**Protein abundance in microglia freshly isolated from mouse brain (rows 1–438 of 7014)**

Microglia are the resident immune cells of the brain, derived from yolk-sac macrophage precursors. Here they were isolated directly from adult mouse brain and lysed without culture, so the proteome reflects the cells as they are in tissue. Ex vivo microglia are small and contain far less protein per cell than cultured microglia.

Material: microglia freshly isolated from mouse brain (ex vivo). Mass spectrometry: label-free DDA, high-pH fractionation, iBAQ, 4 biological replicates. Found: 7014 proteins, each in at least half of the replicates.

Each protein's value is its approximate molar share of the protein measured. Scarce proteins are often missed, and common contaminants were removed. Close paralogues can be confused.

symbol	protein_id	description	amount (%)
H4c1	P62806	Histone H4	12
H3c2/H3c1	P84228	Histone H3.2	8.3
Hist1h2af/Hist1h2ap/Hist1h2ao/…	Q8CGP5	Histone H2A type 1-F	7.9
H2bc18	Q64525	Histone H2B type 2-B	7.3
H1-2	P15864	Histone H1.2	3.9
Actb	P60710	Actin, cytoplasmic 1	2.6
H1-0	P10922	Histone H1.0	1.6
Tmsb4x	P20065	Thymosin beta-4	1.2
Hmgb1	P63158	High mobility group protein B1	1.1
H1-5	P43276	Histone H1.5	1
Rps27a	P62983	Ubiquitin-ribosomal protein eS31 fusion protein	0.98
H2az2/H2az1	Q3THW5	Histone H2A.V	0.89
Gapdh	P16858	Glyceraldehyde-3-phosphate dehydrogenase	0.88
H1-4	P43274	Histone H1.4	0.76
Tuba1b	P05213	Tubulin alpha-1B chain	0.65
Tubb4b	P68372	Tubulin beta-4B chain	0.61
Ppia	P17742	Peptidyl-prolyl cis-trans isomerase A	0.6
Cfl1	P18760	Cofilin-1	0.56
Hnrnpa2b1	O88569	Heterogeneous nuclear ribonucleoproteins A2/B1	0.52
Pfn1	P62962	Profilin-1	0.48
Eef1a1	P10126	Elongation factor 1-alpha 1	0.44
Anp32a	O35381	Acidic leucine-rich nuclear phosphoprotein 32 family member A	0.43
Ldhb	P16125	L-lactate dehydrogenase B chain	0.38
Macroh2a1	Q9QZQ8	Core histone macro-H2A.1	0.38
Taldo1	Q93092	Transaldolase	0.37
Hnrnpa3	Q8BG05	Heterogeneous nuclear ribonucleoprotein A3	0.37
Ptma	P26350	Prothymosin alpha	0.36
Hist2h2aa1/H2ac20	Q6GSS7	Histone H2A type 2-A	0.35
Ptms	Q9D0J8	Parathymosin	0.33
Ckb	Q04447	Creatine kinase B-type	0.32
Ctsd	P18242	Cathepsin D	0.31
Atp6v0c	P63082	V-type proton ATPase 16 kDa proteolipid subunit c	0.31
Ywhaz	P63101	14-3-3 protein zeta/delta	0.3
Mdh1	P14152	Malate dehydrogenase, cytoplasmic	0.29
H1-1	P43275	Histone H1.1	0.29
Eno1	P17182	Alpha-enolase	0.27
Rgs10	Q9CQE5	Regulator of G-protein signaling 10	0.27
Ywhae	P62259	14-3-3 protein epsilon	0.26
Anxa3	O35639	Annexin A3	0.24
Hnrnpu	Q8VEK3	Heterogeneous nuclear ribonucleoprotein U	0.24
Hmgn2	P09602	Non-histone chromosomal protein HMG-17	0.23
Arhgdia	Q99PT1	Rho GDP-dissociation inhibitor 1	0.23
Hnrnpk	P61979	Heterogeneous nuclear ribonucleoprotein K	0.22
Hspa8	P63017	Heat shock cognate 71 kDa protein	0.22
Hnrnpd	Q60668	Heterogeneous nuclear ribonucleoprotein D0	0.22
Cotl1	Q9CQI6	Coactosin-like protein	0.22
Slc25a5	P51881	ADP/ATP translocase 2	0.21
Dpysl2	O08553	Dihydropyrimidinase-related protein 2	0.2
Srsf3	P84104	Serine/arginine-rich splicing factor 3	0.18
Tpm3	P21107	Tropomyosin alpha-3 chain	0.17
Efhd2	Q9D8Y0	EF-hand domain-containing protein D2	0.17
Coro1a	O89053	Coronin-1A	0.17
Lmnb1	P14733	Lamin-B1	0.17
Pdia3	P27773	Protein disulfide-isomerase A3	0.17
Ran	P62827	GTP-binding nuclear protein Ran	0.16
Hnrnpl	Q8R081	Heterogeneous nuclear ribonucleoprotein L	0.16
Hnrnpa1	P49312	Heterogeneous nuclear ribonucleoprotein A1	0.15
Rps14	P62264	Small ribosomal subunit protein uS11	0.15
Tubb5	P99024	Tubulin beta-5 chain	0.15
Prdx1	P35700	Peroxiredoxin-1	0.15
Npm1	Q61937	Nucleophosmin	0.15
H1-3	P43277	Histone H1.3	0.15
Ywhah	P68510	14-3-3 protein eta	0.14
Rac1	P63001	Ras-related C3 botulinum toxin substrate 1	0.14
Sod1	P08228	Superoxide dismutase [Cu-Zn]	0.14
Hspa5	P20029	Endoplasmic reticulum chaperone BiP	0.14
Rpl35	Q6ZWV7	Large ribosomal subunit protein uL29	0.14
Hsp90ab1	P11499	Heat shock protein HSP 90-beta	0.14
Hmga1	P17095	High mobility group protein HMG-I/HMG-Y	0.14
Snrpd2	P62317	Small nuclear ribonucleoprotein Sm D2	0.14
Pnp	P23492	Purine nucleoside phosphorylase	0.13
Acta2/Actg2	P62737	Actin, aortic smooth muscle	0.13
Hnrnph1	O35737	Heterogeneous nuclear ribonucleoprotein H	0.13
Fscn1	Q61553	Fascin	0.13
Kctd12	Q6WVG3	BTB/POZ domain-containing protein KCTD12	0.13
Rps20	P60867	Small ribosomal subunit protein uS10	0.13
Sfpq	Q8VIJ6	Splicing factor, proline- and glutamine-rich	0.12
Basp1	Q91XV3	Brain acid soluble protein 1	0.12
Calr	P14211	Calreticulin	0.12
Tkt	P40142	Transketolase	0.12
Rpl14	Q9CR57	Large ribosomal subunit protein eL14	0.12
Hp1bp3	Q3TEA8	Heterochromatin protein 1-binding protein 3	0.12
Set	Q9EQU5	Protein SET	0.12
Msn	P26041	Moesin	0.12
Rhoa	Q9QUI0	Transforming protein RhoA	0.12
Tpi1	P17751	Triosephosphate isomerase	0.12
Ldha	P06151	L-lactate dehydrogenase A chain	0.11
Ncl	P09405	Nucleolin	0.11
Cst3	P21460	Cystatin-C	0.11
Rps25	P62852	Small ribosomal subunit protein eS25	0.11
Akr1b1	P45376	Aldo-keto reductase family 1 member B1	0.11
Ddx39b	Q9Z1N5	Spliceosome RNA helicase Ddx39b	0.11
Park7	Q99LX0	Parkinson disease protein 7 homolog	0.11
Ppt1	O88531	Palmitoyl-protein thioesterase 1	0.1
Asah1	Q9WV54	Acid ceramidase	0.1
Cap1	P40124	Adenylyl cyclase-associated protein 1	0.1
Ca2	P00920	Carbonic anhydrase 2	0.1
Rps27	Q6ZWU9	Small ribosomal subunit protein eS27	0.1
Tma7	Q8K003	Translation machinery-associated protein 7	0.099
Rps28	P62858	Small ribosomal subunit protein eS28	0.098
Rps18	P62270	Small ribosomal subunit protein uS13	0.098
Cryl1	Q99KP3	Lambda-crystallin homolog	0.098
Hnrnpa0	Q9CX86	Heterogeneous nuclear ribonucleoprotein A0	0.097
Crybb1	Q9WVJ5	Beta-crystallin B1	0.097
Cbx3	P23198	Chromobox protein homolog 3	0.096
Abhd12	Q99LR1	Lysophosphatidylserine lipase ABHD12	0.096
Rpl7a	P12970	Large ribosomal subunit protein eL8	0.096
Rps4x	P62702	Small ribosomal subunit protein eS4	0.096
Prdx5	P99029	Peroxiredoxin-5, mitochondrial	0.095
Pcbp1	P60335	Poly(rC)-binding protein 1	0.094
Rpl30	P62889	Large ribosomal subunit protein eL30	0.094
Eif5a	P63242	Eukaryotic translation initiation factor 5A-1	0.093
Snrpd1	P62315	Small nuclear ribonucleoprotein Sm D1	0.093
Pkm	P52480	Pyruvate kinase PKM	0.092
Fus	P56959	RNA-binding protein FUS	0.092
Rpl23a	P62751	Large ribosomal subunit protein uL23	0.091
Arf1/Arf3	P84078	ADP-ribosylation factor 1	0.091
Hsp90b1	P08113	Endoplasmin	0.09
Aldoa	P05064	Fructose-bisphosphate aldolase A	0.09
Sh3bgrl3	Q91VW3	SH3 domain-binding glutamic acid-rich-like protein 3	0.09
Srsf1	Q6PDM2	Serine/arginine-rich splicing factor 1	0.088
Hnrnpm	Q9D0E1	Heterogeneous nuclear ribonucleoprotein M	0.087
Rpl27	P61358	Large ribosomal subunit protein eL27	0.087
Sub1	P11031	Activated RNA polymerase II transcriptional coactivator p15	0.085
Srsf2	Q62093	Serine/arginine-rich splicing factor 2	0.084
Rnf181	Q9CY62	E3 ubiquitin-protein ligase RNF181	0.083
Rpl6	P47911	Large ribosomal subunit protein eL6	0.083
Rps9	Q6ZWN5	Small ribosomal subunit protein uS4	0.083
Hspe1	Q64433	10 kDa heat shock protein, mitochondrial	0.082
Nono	Q99K48	Non-POU domain-containing octamer-binding protein	0.082
Hnrnpf	Q9Z2X1	Heterogeneous nuclear ribonucleoprotein F	0.082
Capza2	P47754	F-actin-capping protein subunit alpha-2	0.081
Vdac2	Q60930	Non-selective voltage-gated ion channel VDAC2	0.08
Rpl26	P61255	Large ribosomal subunit protein uL24	0.08
Srsf7	Q8BL97	Serine/arginine-rich splicing factor 7	0.079
Arhgdib	Q61599	Rho GDP-dissociation inhibitor 2	0.079
Rpl37a	P61514	Large ribosomal subunit protein eL43	0.079
Rps11	P62281	Small ribosomal subunit protein uS17	0.078
Tardbp	Q921F2	TAR DNA-binding protein 43	0.078
Rbmxl1	Q91VM5	RNA binding motif protein, X-linked-like-1	0.078
Rpl21	O09167	Large ribosomal subunit protein eL21	0.078
Cyrib	Q921M7	CYFIP-related Rac1 interactor B	0.077
Gnai2	P08752	Guanine nucleotide-binding protein G(i) subunit alpha-2	0.077
Sumo2	P61957	Small ubiquitin-related modifier 2	0.077
Rps8	P62242	Small ribosomal subunit protein eS8	0.076
Rps3a	P97351	Small ribosomal subunit protein eS1	0.075
Nme1	P15532	Nucleoside diphosphate kinase A	0.075
Hexb	P20060	Beta-hexosaminidase subunit beta	0.075
Sarnp	Q9D1J3	SAP domain-containing ribonucleoprotein	0.074
Pgam1	Q9DBJ1	Phosphoglycerate mutase 1	0.074
Snrpd3	P62320	Small nuclear ribonucleoprotein Sm D3	0.074
Atp5f1a	Q03265	ATP synthase F(1) complex subunit alpha, mitochondrial	0.074
Rps6	P62754	Small ribosomal subunit protein eS6	0.074
Rps17	P63276	Small ribosomal subunit protein eS17	0.073
Gnb1	P62874	Guanine nucleotide-binding protein G(I)/G(S)/G(T) subunit beta-1	0.073
Snrpa	Q62189	U1 small nuclear ribonucleoprotein A	0.072
Ddx5	Q61656	Probable ATP-dependent RNA helicase DDX5	0.072
Clta	O08585	Clathrin light chain A	0.071
Apex1	P28352	DNA repair nuclease/redox regulator APEX1	0.071
Hnrnpc	Q9Z204	Heterogeneous nuclear ribonucleoproteins C1/C2	0.071
Pebp1	P70296	Phosphatidylethanolamine-binding protein 1	0.071
Rpl22	P67984	Large ribosomal subunit protein eL22	0.07
Ptgs1	P22437	Prostaglandin G/H synthase 1	0.07
Snrpg	P62309	Small nuclear ribonucleoprotein G	0.07
Bin1	O08539	Myc box-dependent-interacting protein 1	0.069
Alox5ap	P30355	Arachidonate 5-lipoxygenase-activating protein	0.068
Rhog	P84096	Rho-related GTP-binding protein RhoG	0.068
Hmgb2	P30681	High mobility group protein B2	0.068
Psme1	P97371	Proteasome activator complex subunit 1	0.067
Hmgn1	P18608	Non-histone chromosomal protein HMG-14	0.067
Grn	P28798	Progranulin	0.067
Rpl8	P62918	Large ribosomal subunit protein uL2	0.067
Atp5f1b	P56480	ATP synthase F(1) complex catalytic subunit beta, mitochondrial	0.066
Capzb	P47757	F-actin-capping protein subunit beta	0.066
Clic1	Q9Z1Q5	Chloride intracellular channel protein 1	0.066
Rpl12	P35979	Large ribosomal subunit protein uL11	0.065
Ywhab	Q9CQV8	14-3-3 protein beta/alpha	0.064
Nucks1	Q80XU3	Nuclear ubiquitous casein and cyclin-dependent kinase substrate 1	0.064
Raly	Q64012	RNA-binding protein Raly	0.063
Rps26	P62855	Small ribosomal subunit protein eS26	0.063
Mdh2	P08249	Malate dehydrogenase, mitochondrial	0.063
Cox6c	Q9CPQ1	Cytochrome c oxidase subunit 6C	0.063
Dek	Q7TNV0	Protein DEK	0.062
Rpl13	P47963	Large ribosomal subunit protein eL13	0.062
Rps16	P14131	Small ribosomal subunit protein uS9	0.061
Rps3	P62908	Small ribosomal subunit protein uS3	0.061
Ptbp1	P17225	Polypyrimidine tract-binding protein 1	0.061
Rpl10a	P53026	Large ribosomal subunit protein uL1	0.061
Dbi	P31786	Acyl-CoA-binding protein	0.061
Cnp	P16330	2',3'-cyclic-nucleotide 3'-phosphodiesterase	0.06
Lmnb2	P21619	Lamin-B2	0.06
Cycs	P62897	Cytochrome c, somatic	0.06
Rpsa	P14206	Small ribosomal subunit protein uS2	0.06
Rps7	P62082	Small ribosomal subunit protein eS7	0.06
Rpl10/Rpl10l	Q6ZWV3	Large ribosomal subunit protein uL16	0.06
Vdac1	Q60932	Non-selective voltage-gated ion channel VDAC1	0.059
Elavl1	P70372	ELAV-like protein 1	0.059
Gdi2	Q61598	Rab GDP dissociation inhibitor beta	0.058
Rap1b	Q99JI6	Ras-related protein Rap-1b	0.058
Mecp2	Q9Z2D6	Methyl-CpG-binding protein 2	0.058
Glul	P15105	Glutamine synthetase	0.058
Rpl34	Q9D1R9	Large ribosomal subunit protein eL34	0.057
Rpl31	P62900	Large ribosomal subunit protein eL31	0.056
Rps19	Q9CZX8	Small ribosomal subunit protein eS19	0.056
Pgk1	P09411	Phosphoglycerate kinase 1	0.055
Cdc42	P60766	Cell division control protein 42 homolog	0.055
Rpl28	P41105	Large ribosomal subunit protein eL28	0.055
Marcks	P26645	Myristoylated alanine-rich C-kinase substrate	0.055
Rplp0	P14869	Large ribosomal subunit protein uL10	0.055
Hnrnpul1	Q8VDM6	Heterogeneous nuclear ribonucleoprotein U-like protein 1	0.055
St13	Q99L47	Hsc70-interacting protein	0.054
Atox1	O08997	Copper transport protein ATOX1	0.054
Rps15a	P62245	Small ribosomal subunit protein uS8	0.054
Rpl19	P84099	Large ribosomal subunit protein eL19	0.054
Ppib	P24369	Peptidyl-prolyl cis-trans isomerase B	0.053
Fkbp1a	P26883	Peptidyl-prolyl cis-trans isomerase FKBP1A	0.053
Snrpe	P62305	Small nuclear ribonucleoprotein E	0.053
Rpl35a	O55142	Large ribosomal subunit protein eL33	0.053
Epdr1	Q99M71	Mammalian ependymin-related protein 1	0.052
Rpl23	P62830	Large ribosomal subunit protein uL14	0.052
Erh	P84089	Enhancer of rudimentary homolog	0.051
P2ry12	Q9CPV9	P2Y purinoceptor 12	0.051
Arpc1b	Q9WV32	Actin-related protein 2/3 complex subunit 1B	0.051
Hnrnpab	Q99020	Heterogeneous nuclear ribonucleoprotein A/B	0.051
Lpcat2	Q8BYI6	Lysophosphatidylcholine acyltransferase 2	0.051
Rpl5	P47962	Large ribosomal subunit protein uL18	0.051
Rps23	P62267	Small ribosomal subunit protein uS12	0.051
Snu13	Q9D0T1	NHP2-like protein 1	0.05
Rps21	Q9CQR2	Small ribosomal subunit protein eS21	0.05
Gstp1/Gstp2	P19157	Glutathione S-transferase P 1	0.05
Rps13	P62301	Small ribosomal subunit protein uS15	0.049
H2bc26	Q8CGP0	Histone H2B type 3-B	0.049
Rpl18a	P62717	Large ribosomal subunit protein eL20	0.049
Rpl3	P27659	Large ribosomal subunit protein uL3	0.049
Cndp2	Q9D1A2	Cytosolic non-specific dipeptidase	0.048
Rack1	P68040	Small ribosomal subunit protein RACK1	0.048
Actr2	P61161	Actin-related protein 2	0.048
Rcc2	Q8BK67	Protein RCC2	0.048
Rab11b	P46638	Ras-related protein Rab-11B	0.048
Ptbp3	Q8BHD7	Polypyrimidine tract-binding protein 3	0.047
Cltc	Q68FD5	Clathrin heavy chain 1	0.047
Wdr1	O88342	WD repeat-containing protein 1	0.047
Eif4a3	Q91VC3	Eukaryotic initiation factor 4A-III	0.047
Aif1	O70200	Allograft inflammatory factor 1	0.046
Canx	P35564	Calnexin	0.046
Rps5	P97461	Small ribosomal subunit protein uS7	0.046
Lsm6	P62313	U6 snRNA-associated Sm-like protein LSm6	0.046
Ahcy	P50247	Adenosylhomocysteinase	0.045
Ssb	P32067	Lupus La protein homolog	0.045
Rab1a	P62821	Ras-related protein Rab-1A	0.045
Hcls1	P49710	Hematopoietic lineage cell-specific protein	0.045
Arpc4	P59999	Actin-related protein 2/3 complex subunit 4	0.045
Pura	P42669	Transcriptional activator protein Pur-alpha	0.045
Rab5c	P35278	Ras-related protein Rab-5C	0.044
Glud1	P26443	Glutamate dehydrogenase 1, mitochondrial	0.044
Vcp	Q01853	Transitional endoplasmic reticulum ATPase	0.044
Rpl36a	P83882	Large ribosomal subunit protein eL42	0.043
Ndufa4	Q62425	Cytochrome c oxidase subunit NDUFA4	0.043
Prdx2	Q61171	Peroxiredoxin-2	0.043
Plek	Q9JHK5	Pleckstrin	0.043
Lcp1	Q61233	Plastin-2	0.043
Rps2	P25444	Small ribosomal subunit protein uS5	0.043
Ube2l3	P68037	Ubiquitin-conjugating enzyme E2 L3	0.043
Cs	Q9CZU6	Citrate synthase, mitochondrial	0.043
Rpl36	P47964	Large ribosomal subunit protein eL36	0.042
Rps12	P63323	Small ribosomal subunit protein eS12	0.042
Tpp1	O89023	Tripeptidyl-peptidase 1	0.042
Cbx1	P83917	Chromobox protein homolog 1	0.042
Arpc2	Q9CVB6	Actin-related protein 2/3 complex subunit 2	0.042
Hnrnpul2	Q00PI9	Heterogeneous nuclear ribonucleoprotein U-like protein 2	0.041
Kpnb1	P70168	Importin subunit beta-1	0.041
Txn	P10639	Thioredoxin	0.041
Lasp1	Q61792	LIM and SH3 domain protein 1	0.041
Srsf4	Q8VE97	Serine/arginine-rich splicing factor 4	0.041
Myh9	Q8VDD5	Myosin-9	0.04
Pgd	Q9DCD0	6-phosphogluconate dehydrogenase, decarboxylating	0.04
Rpl17	Q9CPR4	Large ribosomal subunit protein uL22	0.04
Anp32b	Q9EST5	Acidic leucine-rich nuclear phosphoprotein 32 family member B	0.04
P4hb	P09103	Protein disulfide-isomerase	0.04
Rpl18	P35980	Large ribosomal subunit protein eL18	0.04
Psma1	Q9R1P4	Proteasome subunit alpha type-1	0.039
Psma7	Q9Z2U0	Proteasome subunit alpha type-7	0.039
Akr1b10	G5E895	aldose reductase	0.039
Map4	P27546	Microtubule-associated protein 4	0.039
Ctsb	P10605	Cathepsin B	0.039
Cactin	Q9CS00	Splicing factor Cactin	0.039
Ube2i	P63280	SUMO-conjugating enzyme UBC9	0.039
Fau	P62862	Ubiquitin-like FUBI-ribosomal protein eS30 fusion protein	0.039
Khsrp	Q3U0V1	Far upstream element-binding protein 2	0.039
Actr3	Q99JY9	Actin-related protein 3	0.038
Ctsz	Q9WUU7	Cathepsin Z	0.038
Arpc3	Q9JM76	Actin-related protein 2/3 complex subunit 3	0.038
Cenpv	Q9CXS4	Centromere protein V	0.038
Trim28	Q62318	Transcription intermediary factor 1-beta	0.038
Dstn	Q9R0P5	Destrin	0.038
Rcc1	Q8VE37	Regulator of chromosome condensation	0.038
Matr3	Q8K310	Matrin-3	0.038
Lbr	Q3U9G9	Delta(14)-sterol reductase LBR	0.038
C1qb	P14106	Complement C1q subcomponent subunit B	0.038
Dhx9	O70133	ATP-dependent RNA helicase A	0.037
Ube2v1	Q9CZY3	Ubiquitin-conjugating enzyme E2 variant 1	0.037
Ube2n	P61089	Ubiquitin-conjugating enzyme E2 N	0.037
Rpl11	Q9CXW4	Large ribosomal subunit protein uL5	0.037
Coro1b	Q9WUM3	Coronin-1B	0.037
Rab7a	P51150	Ras-related protein Rab-7a	0.037
Idh2	P54071	Isocitrate dehydrogenase [NADP], mitochondrial	0.037
Ctss	O70370	Cathepsin S	0.036
Ptges3	Q9R0Q7	Prostaglandin E synthase 3	0.036
Psma3	O70435	Proteasome subunit alpha type-3	0.036
Rpl7	P14148	Large ribosomal subunit protein uL30	0.036
Phgdh	Q61753	D-3-phosphoglycerate dehydrogenase	0.035
Alyref	O08583	THO complex subunit 4	0.035
Tra2b	P62996	Transformer-2 protein homolog beta	0.035
Snrnp70	Q62376	U1 small nuclear ribonucleoprotein 70 kDa	0.035
Rpl13a	P19253	Large ribosomal subunit protein uL13	0.035
Hdgf	P51859	Hepatoma-derived growth factor	0.035
Pcnp	Q6P8I4	PEST proteolytic signal-containing nuclear protein	0.035
Vamp3	P63024	Vesicle-associated membrane protein 3	0.035
Slc25a3	Q8VEM8	Solute carrier family 25 member 3	0.035
Hsp90aa1	P07901	Heat shock protein HSP 90-alpha	0.035
Rpl29	P47915	Large ribosomal subunit protein eL29	0.035
Nme2	Q01768	Nucleoside diphosphate kinase B	0.035
Fbl	P35550	rRNA 2'-O-methyltransferase fibrillarin	0.035
Psma6	Q9QUM9	Proteasome subunit alpha type-6	0.035
Rpl32	P62911	Large ribosomal subunit protein eL32	0.034
Kpna4	O35343	Importin subunit alpha-3	0.034
Psme2	P97372	Proteasome activator complex subunit 2	0.034
Rab6a	P35279	Ras-related protein Rab-6A	0.034
Rps10	P63325	Small ribosomal subunit protein eS10	0.034
Npc2	Q9Z0J0	NPC intracellular cholesterol transporter 2	0.034
Atp5mk	Q78IK2	ATP synthase F(0) complex subunit k, mitochondrial	0.033
Eef2	P58252	Elongation factor 2	0.033
Mapre1	Q61166	Microtubule-associated protein RP/EB family member 1	0.033
Khdrbs1	Q60749	KH domain-containing, RNA-binding, signal transduction-associated protein 1	0.033
Creb1	Q01147	Cyclic AMP-responsive element-binding protein 1	0.033
Rab14	Q91V41	Ras-related protein Rab-14	0.033
Dcps	Q9DAR7	m7GpppX diphosphatase	0.033
Srsf9	Q9D0B0	Serine/arginine-rich splicing factor 9	0.032
Mapk1	P63085	Mitogen-activated protein kinase 1	0.032
Atp5f1c	Q91VR2	ATP synthase F(1) complex subunit gamma, mitochondrial	0.032
Myl12a	Q6ZWQ9	Myosin, light chain 12A, regulatory, non-sarcomeric	0.032
Sri	Q6P069	Sorcin	0.032
Rpl4	Q9D8E6	Large ribosomal subunit protein uL4	0.032
Prpf19	Q99KP6	Pre-mRNA-processing factor 19	0.032
Psma2	P49722	Proteasome subunit alpha type-2	0.032
Rbm14	Q8C2Q3	RNA-binding protein 14	0.032
Bin2	D3Z6Q9	Bridging integrator 2	0.032
Hadha	Q8BMS1	Trifunctional enzyme subunit alpha, mitochondrial	0.032
Atp5me	Q06185	ATP synthase F(0) complex subunit e, mitochondrial	0.032
Pycard	Q9EPB4	Apoptosis-associated speck-like protein containing a CARD	0.032
Snrpa1	P57784	U2 small nuclear ribonucleoprotein A'	0.032
Psmb1	O09061	Proteasome subunit beta type-1	0.031
Rpl9	P51410	Large ribosomal subunit protein uL6	0.031
Qki	Q9QYS9	KH domain-containing RNA-binding protein QKI	0.031
Rpl27a	P14115	Large ribosomal subunit protein uL15	0.031
Pcbp2	Q61990	Poly(rC)-binding protein 2	0.031
Cstb	Q62426	Cystatin-B	0.031
Snrpb/Snrpn	P27048	Small nuclear ribonucleoprotein-associated protein B	0.03
Aco2	Q99KI0	Aconitate hydratase, mitochondrial	0.03
Uqcrc2	Q9DB77	Cytochrome b-c1 complex subunit 2, mitochondrial	0.03
U2af1	Q9D883	Splicing factor U2AF 35 kDa subunit	0.029
Atp5po	Q9DB20	ATP synthase peripheral stalk subunit OSCP, mitochondrial	0.029
Ywhag	P61982	14-3-3 protein gamma	0.029
Atp5pd	Q9DCX2	ATP synthase peripheral stalk subunit d, mitochondrial	0.029
Samhd1	Q60710	Deoxynucleoside triphosphate triphosphohydrolase SAMHD1	0.029
Sfn	O70456	14-3-3 protein sigma	0.029
Hspd1	P63038	60 kDa heat shock protein, mitochondrial	0.029
Purb	O35295	Transcriptional regulator protein Pur-beta	0.029
U2af2	P26369	Splicing factor U2AF 65 kDa subunit	0.028
Vapa	Q9WV55	Vesicle-associated membrane protein-associated protein A	0.028
Vwa5a	Q99KC8	von Willebrand factor A domain-containing protein 5A	0.028
Tmed10	Q9D1D4	Transmembrane emp24 domain-containing protein 10	0.028
Dazap1	Q9JII5	DAZ-associated protein 1	0.028
Fcer1g	P20491	High affinity immunoglobulin epsilon receptor subunit gamma	0.028
Prdx6	O08709	Peroxiredoxin-6	0.028
Hnrnpr	Q8VHM5	Heterogeneous nuclear ribonucleoprotein Q	0.028
Rtn3	Q9ES97	Reticulon-3	0.028
Kpna3	O35344	Importin subunit alpha-4	0.028
Anxa5	P48036	Annexin A5	0.028
Aldoc	P05063	Fructose-bisphosphate aldolase C	0.028
Eef1d	P57776	Elongation factor 1-delta	0.028
Srsf6	Q3TWW8	Serine/arginine-rich splicing factor 6	0.028
Luc7l2	Q7TNC4	Putative RNA-binding protein Luc7-like 2	0.028
Cbr1	P48758	Carbonyl reductase [NADPH] 1	0.028
Adh5	P28474	Alcohol dehydrogenase class-3	0.028
Ppp1ca	P62137	Serine/threonine-protein phosphatase PP1-alpha catalytic subunit	0.028
Cyfip1	Q7TMB8	Cytoplasmic FMR1-interacting protein 1	0.027
Gpi	P06745	Glucose-6-phosphate isomerase	0.027
Abi3	Q8BYZ1	ABI gene family member 3	0.027
Elmo1	Q8BPU7	Engulfment and cell motility protein 1	0.027
Nudt21	Q9CQF3	Cleavage and polyadenylation specificity factor subunit 5	0.027
Srsf5	O35326	Serine/arginine-rich splicing factor 5	0.027
Psmb3	Q9R1P1	Proteasome subunit beta type-3	0.027
Rpn1	Q91YQ5	Dolichyl-diphosphooligosaccharide--protein glycosyltransferase subunit 1	0.027
Mapk3	Q63844	Mitogen-activated protein kinase 3	0.027
Mtco2	P00405	Cytochrome c oxidase subunit 2	0.027
Akr1a1	Q9JII6	Aldo-keto reductase family 1 member A1	0.027
Rpl38	Q9JJI8	Large ribosomal subunit protein eL38	0.027
Atp1a2	Q6PIE5	Sodium/potassium-transporting ATPase subunit alpha-2	0.026
Cmas	Q99KK2	N-acylneuraminate cytidylyltransferase	0.026
Chtop	Q9CY57	Chromatin target of PRMT1 protein	0.026
Wasf2	Q8BH43	Actin-binding protein WASF2	0.026
Celf2	Q9Z0H4	CUGBP Elav-like family member 2	0.026
Rbm3	O89086	RNA-binding protein 3	0.026
Psma5	Q9Z2U1	Proteasome subunit alpha type-5	0.026
Dnajc8	Q6NZB0	DnaJ homolog subfamily C member 8	0.026
Psma4	Q9R1P0	Proteasome subunit alpha type-4	0.026
Mlec	Q6ZQI3	Malectin	0.025
Epb41l2	O70318	Band 4.1-like protein 2	0.025
Uba1	Q02053	Ubiquitin-like modifier-activating enzyme 1	0.025
Atp5f1e	P56382	ATP synthase F(1) complex subunit epsilon, mitochondrial	0.025
Numa1	E9Q7G0	Nuclear mitotic apparatus protein 1	0.025
Rpl24	Q8BP67	Large ribosomal subunit protein eL24	0.025
Arpc5	Q9CPW4	Actin-related protein 2/3 complex subunit 5	0.025
Bub3	Q9WVA3	Mitotic checkpoint protein BUB3	0.025
Tubb2b	Q9CWF2	Tubulin beta-2B chain	0.025
Dynll2	Q9D0M5	Dynein light chain 2, cytoplasmic	0.025
C1qc	Q02105	Complement C1q subcomponent subunit C	0.025
Impa1	O55023	Inositol monophosphatase 1	0.025
Ptpn6	P29351	Tyrosine-protein phosphatase non-receptor type 6	0.024
Cmpk1	Q9DBP5	UMP-CMP kinase	0.024
Znf207	Q9JMD0	BUB3-interacting and GLEBS motif-containing protein ZNF207	0.024
Echs1	Q8BH95	Enoyl-CoA hydratase, mitochondrial	0.024
Blvrb	Q923D2	Flavin reductase (NADPH)	0.024
Ywhaq	P68254	14-3-3 protein theta	0.024
Mbnl2	Q8C181	Muscleblind-like protein 2	0.024
Rbbp7	Q60973	Histone-binding protein RBBP7	0.024
Npl	Q9DCJ9	N-acetylneuraminate lyase	0.024
Snx3	O70492	Sorting nexin-3	0.024
Ddx1	Q91VR5	ATP-dependent RNA helicase DDX1	0.024
Vrk1	Q80X41	Serine/threonine-protein kinase VRK1	0.024
Api5	O35841	Apoptosis inhibitor 5	0.023
Rps29	P62274	Small ribosomal subunit protein uS14	0.023
Nutf2	P61971	Nuclear transport factor 2	0.023
Nop56	Q9D6Z1	Nucleolar protein 56	0.023
Rpn2	Q9DBG6	Dolichyl-diphosphooligosaccharide--protein glycosyltransferase subunit 2	0.023
Hadhb	Q99JY0	Trifunctional enzyme subunit beta, mitochondrial	0.023
Gstm1	P10649	Glutathione S-transferase Mu 1	0.023

Core and linker histones dominate the top of the list, as expected for small cells with little cytoplasm relative to their nucleus. Rgs10, a regulator of G-protein signalling that is highly expressed in microglia, ranks among the most abundant proteins, alongside cytoskeletal proteins such as actin, thymosin beta-4, cofilin and profilin. The myelin proteins myelin basic protein and proteolipid protein also rank among the most abundant, above typical microglial markers, so the preparation carries substantial myelin or oligodendrocyte material and not all proteins measured are microglial.